# TCDM_14270, peptide-methionine (S)-S-oxide reductase in Trypanosoma cruzi

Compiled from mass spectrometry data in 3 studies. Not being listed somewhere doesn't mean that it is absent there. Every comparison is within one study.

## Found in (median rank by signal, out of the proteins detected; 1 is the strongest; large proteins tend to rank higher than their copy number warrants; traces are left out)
cultured cells	rank 530 of 3200 (3 studies, 120 to 690)
cultured cells (Trypanosoma cruzi with Rattus norvegicus)	rank 740 of 3100 (1 study)

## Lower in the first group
Trypanosoma cruzi Sylvio X10 metacyclic trypomastigotes purified from culture vs Trypanosoma cruzi Sylvio X10 epimastigotes from axenic culture | metacyclic trypomastigotes vs epimastigotes | 1.3-fold (n=4)